## Ligase (SSHG_00353) in Streptomyces albus [D6B6Z7]

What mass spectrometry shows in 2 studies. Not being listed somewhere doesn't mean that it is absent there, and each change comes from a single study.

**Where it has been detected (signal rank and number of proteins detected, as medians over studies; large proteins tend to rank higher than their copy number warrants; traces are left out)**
- cultured cells	rank 530 of 1800 (2 studies, 510 to 550)

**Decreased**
- 1 copy of CYP119 vs control strain without CYP119 [Streptomyces albus cultures grown in test tubes for 1 day]: 2.3-fold (n=6)
- 3 copies of CYP119 vs control strain without CYP119 [Streptomyces albus cultures grown in test tubes for 1 day]: 1.7-fold (n=6)